# 110680475 (40S ribosomal protein S20), Aedes aegypti [Q1HRS9]

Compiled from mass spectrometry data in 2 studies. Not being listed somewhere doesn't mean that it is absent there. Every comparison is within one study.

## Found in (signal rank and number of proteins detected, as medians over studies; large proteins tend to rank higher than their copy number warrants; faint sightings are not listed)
* Aag-2 cells [no. 110 of 1400 (1 study)]
* Aag-2 cells (Aedes aegypti with Chikungunya virus) [no. 110 of 1300 (1 study)]
* embryo (Aedes aegypti with Wolbachia pipientis) [no. 410 of 1000 (1 study)]
* testis (Aedes aegypti with Wolbachia pipientis) [no. 860 of 2400 (1 study)]